Title: Eif2s2 (Eukaryotic translation initiation factor 2 subunit beta), Rattus norvegicus [Q6P685]

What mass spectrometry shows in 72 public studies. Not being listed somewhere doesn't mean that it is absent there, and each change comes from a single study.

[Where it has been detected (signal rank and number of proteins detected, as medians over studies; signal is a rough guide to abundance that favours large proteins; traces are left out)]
heart primordium | rank 230 of 7200 (1 study)
primitive heart tube | rank 320 of 7100 (1 study)
INS-1E cells | rank 380 of 6300 (2 studies, 260 to 510)
bone marrow mesenchymal stromal cells | rank 540 of 7300 (1 study)
neurointermediate lobe of pituitary | rank 640 of 7400 (2 studies, 560 to 720)
NR8383 cells | rank 610 of 6000 (1 study)
astrocytes | rank 490 of 3700 (1 study)
R28 cells | rank 580 of 4200 (1 study)
cardiac fibroblasts | rank 510 of 2800 (1 study)
thymus | rank 600 of 3800 (1 study)
cardiomyocytes | rank 620 of 4000 (3 studies, 360 to 640)
submandibular gland | rank 670 of 4700 (1 study)
cardiomyocyte-neuron co-culture | rank 560 of 2500 (1 study)
RCS cells | rank 790 of 3400 (1 study)
cortical neurons | rank 930 of 4700 (1 study)
cultured neuronal cells | rank 1200 of 6300 (1 study)
spinal cord | rank 1300 of 6700 (2 studies, 300 to 2200)
trigeminal ganglion | rank 1100 of 4800 (1 study)
testis | rank 1100 of 4400 (2 studies, 960 to 1200)
lung | rank 1500 of 7600 (2 studies)
left ventricle | rank 1200 of 5400 (1 study)
left atrium | rank 1300 of 5600 (1 study)
liver | rank 1000 of 3500 (7 studies, 850 to 1700)
INS-1 cells | rank 1200 of 5000 (1 study)
right ventricle | rank 1300 of 5300 (1 study)
PC12 cells | rank 1100 of 3700 (2 studies, 930 to 1300)
right atrium | rank 1400 of 5700 (1 study)
atrial cardiomyocytes | rank 1200 of 4400 (1 study)
glomerulus | rank 1500 of 6200 (1 study)
skeletal muscle | rank 1200 of 3400 (1 study)
heart | rank 1300 of 3300 (6 studies, 610 to 1900)
blood | rank 820 of 1400 (1 study)
kidney tubules | rank 1700 of 5900 (1 study)
kidney | rank 1600 of 5100 (3 studies, 1300 to 1600)
frontal cortex | rank 1800 of 5800 (2 studies, 1100 to 2600)
oligodendrocyte precursor cells | rank 1400 of 3400 (1 study)
primary hepatocytes | rank 1100 of 2200 (1 study)
biotube graft | rank 1000 of 1600 (1 study)
medial amygdala | rank 1700 of 4500 (1 study)
hippocampus | rank 1700 of 4800 (7 studies, 1100 to 3100)
Sertoli cells | rank 1700 of 4400 (1 study)
ovary | rank 1300 of 2400 (1 study)
cerebellar white matter | rank 1900 of 4900 (1 study)
spermatids | rank 1700 of 4200 (1 study)
nucleus accumbens | rank 2000 of 5900 (2 studies, 1900 to 2200)
colon | rank 1200 of 1800 (1 study)
medial prefrontal cortex | rank 1900 of 4500 (1 study)
cerebellum molecular layer | rank 2000 of 5100 (1 study)
brain | rank 1700 of 3600 (4 studies, 1300 to 3000)
heart left ventricle | rank 1800 of 3300 (3 studies, 1400 to 1900)
spermatocytes | rank 2100 of 4300 (1 study)
neocortex | rank 1800 of 3300 (1 study)

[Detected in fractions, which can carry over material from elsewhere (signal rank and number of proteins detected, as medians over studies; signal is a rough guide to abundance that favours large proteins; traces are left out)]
INS-1E cells, membranes | rank 280 of 9300 (1 study)
INS-1E cells, cytoplasm | rank 430 of 6800 (1 study)
INS-1E cells, nucleus | rank 1500 of 9300 (1 study)

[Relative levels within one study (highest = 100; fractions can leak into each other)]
tumor cell spheroids 100, angiotumoroids 87, microvascular fragment spheroids 48
fractions of INS-1E cells: membranes 100, cytoplasm 94, whole 51, nucleus 21

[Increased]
angiotumoroid (tumor cells plus microvascular fragments) vs microvascular fragment spheroid [angiotumoroids of primary rat breast tumor cells co-cultured with adipose-derived microvascular fragments in low-attachment culture vs spheroids of rat adipose-derived microvascular fragments grown in low-attachment culture]: 1.7-fold (n=4)
7-day myotubes vs undifferentiated myoblasts [membrane-enriched fraction of rat L6 myoblast cell line differentiated into myotubes]: 1.4-fold (n=3)

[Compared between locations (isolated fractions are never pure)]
defect callus with scaffold vs contralateral bone, diabetic rats, 21 days [femoral bone tissue of rats]: 1.4-fold higher (n=4)
membrane fraction vs total lysate [Rattus norvegicus INS-1E cells]: 1.6-fold higher (n=3)
nucleus vs total lysate [Rattus norvegicus INS-1E cells]: 2.6-fold lower (n=3)

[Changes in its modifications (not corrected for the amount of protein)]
S105 phosphorylation (Q6P685): myocardial hypertrophy and fibrosis model vs control [rat cardiac cells in an in vitro model of myocardial hypertrophy and fibrosis]: 2.2-fold lower (n=3)
S105 phosphorylation (Q6P685): aripiprazole vs untreated [differentiated rat L6 myotubes]: 2.1-fold higher (n=4)
S13 phosphorylation (Q6P685): hyperosmotic stress vs untreated [differentiated rat L6 myotubes]: 3.3-fold higher (n=3)
T11 phosphorylation (Q6P685): hyperosmotic stress vs untreated [differentiated rat L6 myotubes]: 7.5-fold higher (n=3)